## Enoyl-[acyl-carrier-protein] reductase [NADH] (inhA) in Mycolicibacterium smegmatis

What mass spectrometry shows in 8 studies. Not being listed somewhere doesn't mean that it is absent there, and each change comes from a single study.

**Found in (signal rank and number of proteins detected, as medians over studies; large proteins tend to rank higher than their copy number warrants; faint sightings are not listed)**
* cultured cells; #220 of 2800 (7 studies, 66 to 1200)

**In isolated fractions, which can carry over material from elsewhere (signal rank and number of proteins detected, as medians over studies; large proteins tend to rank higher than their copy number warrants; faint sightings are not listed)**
* cultured cells, soluble fraction; #130 of 1600 (1 study)
* cultured cells, ribosomes; #330 of 3100 (1 study)